Trypanosoma cruzi Calmodulin, putative (Tc00.1047053506963.90)

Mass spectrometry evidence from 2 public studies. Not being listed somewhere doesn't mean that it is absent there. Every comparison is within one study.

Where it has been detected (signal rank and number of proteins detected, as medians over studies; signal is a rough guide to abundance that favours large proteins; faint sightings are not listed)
  epimastigotes  rank 2500 of 7500 (1 study)
  cultured cells  rank 2200 of 3200 (1 study)

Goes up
  metacyclic trypomastigotes vs epimastigotes — Trypanosoma cruzi Sylvio X10 metacyclic trypomastigotes purified from culture vs Trypanosoma cruzi Sylvio X10 epimastigotes from axenic culture — 4.5x (n=4)
  cell-derived trypomastigotes vs epimastigotes — Trypanosoma cruzi Sylvio X10 cell culture-derived trypomastigotes from infected H9-C2 cardiomyocyte cultures vs Trypanosoma cruzi Sylvio X10 epimastigotes from axenic culture — 2.9x (n=4)